**Pseudomonas aeruginosa pheC (Cyclohexadienyl dehydratase)**

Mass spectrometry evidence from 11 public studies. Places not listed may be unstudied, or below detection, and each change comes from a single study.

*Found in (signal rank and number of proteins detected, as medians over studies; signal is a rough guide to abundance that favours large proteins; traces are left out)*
* pellicle biofilm [no. 950 of 1800 (1 study)]
* cultured cells (Pseudomonas aeruginosa with Pseudomonas phage phiKZ) [no. 1300 of 3300 (1 study)]
* cultured cells [no. 1300 of 3300 (9 studies, middle half 930 to 1300)]

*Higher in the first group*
* hydrogen peroxide (2 h) vs untreated 2 h control [Pseudomonas aeruginosa clinical isolate LESB58 grown in cation-adjusted Mueller-Hinton broth]: 4× (n=4)
* oxaborole-resistant mutant 11 vs wild type [Pseudomonas aeruginosa cultured in LB medium to early stationary phase]: 1.6× (n=4)

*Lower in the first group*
* nutrient-replete growth vs 48 h nitrogen starvation [Pseudomonas aeruginosa UCBPP-PA14 cells in MOPS minimal medium]: 2.9× (n=4)

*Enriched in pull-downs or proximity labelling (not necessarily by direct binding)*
* 100 µM D3 probe enrichment vs DMSO [streptavidin enrichments of D3 probe-labelled proteins from Pseudomonas aeruginosa PAO1 cells]: 2.2× (n=4)